TNS1 Tensin-1 in Gallus gallus

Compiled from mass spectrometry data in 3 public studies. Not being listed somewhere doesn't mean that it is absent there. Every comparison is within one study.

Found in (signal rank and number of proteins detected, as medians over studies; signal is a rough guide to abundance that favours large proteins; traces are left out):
bursa of Fabricius (Gallus gallus with Reticuloendotheliosis virus)	#240 of 5600 (1 study)
chondrogenic micromass culture	#2300 of 5900 (1 study)
liver	#2700 of 5300 (1 study)

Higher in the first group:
day 6 vs day 1 of chondrogenic culture — chondrogenic micromass cultures from chicken embryonic limb bud chondroprogenitor cells — 1.5× (n=3)